Title: norR (Anaerobic nitric oxide reductase transcription regulator NorR) in Escherichia coli [P37013]

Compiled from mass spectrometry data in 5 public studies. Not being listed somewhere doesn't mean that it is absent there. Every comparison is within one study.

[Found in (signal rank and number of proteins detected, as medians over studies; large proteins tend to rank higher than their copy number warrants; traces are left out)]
* cultured cells: #1400 of 2100 (3 studies, 1400 to 1700)
* cultured cells (Escherichia coli with Escherichia virus T7): #1800 of 2700 (1 study)

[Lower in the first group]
* Escherichia coli K-12 DH5α cells grown in M9LB medium | early stationary phase vs exponential phase | 2-fold (n=3)